PBANKA_0316000 – replication factor C subunit 1, putative in Plasmodium berghei

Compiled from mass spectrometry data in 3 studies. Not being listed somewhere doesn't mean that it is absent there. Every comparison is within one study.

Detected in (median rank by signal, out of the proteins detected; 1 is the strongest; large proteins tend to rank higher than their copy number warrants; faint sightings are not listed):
• schizonts; #490 of 1800 (1 study)
• zygotes; #560 of 1200 (1 study)

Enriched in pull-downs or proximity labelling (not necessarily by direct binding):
• mCherry-PP1c pull-down vs wild-type control pull-down — anti-RFP pull-downs from Plasmodium berghei ANKA gametocytes — 4.6-fold (n=5)
• mCherry-PP1c pull-down vs wild-type control pull-down — anti-RFP pull-downs from Plasmodium berghei ANKA schizonts — 3.7-fold (n=5)